COL15A1 (LAM_G_DOMAIN domain-containing protein), Gallus gallus

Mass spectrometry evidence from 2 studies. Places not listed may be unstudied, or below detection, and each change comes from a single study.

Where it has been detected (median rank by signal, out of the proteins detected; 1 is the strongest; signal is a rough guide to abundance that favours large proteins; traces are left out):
* blood plasma | #350 of 660 (1 study)

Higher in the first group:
* day 15 vs day 1 of chondrogenic culture, in chondrogenic micromass cultures from chicken embryonic limb bud chondroprogenitor cells: 3× (n=3)
* day 6 vs day 1 of chondrogenic culture, in chondrogenic micromass cultures from chicken embryonic limb bud chondroprogenitor cells: 2.4× (n=3)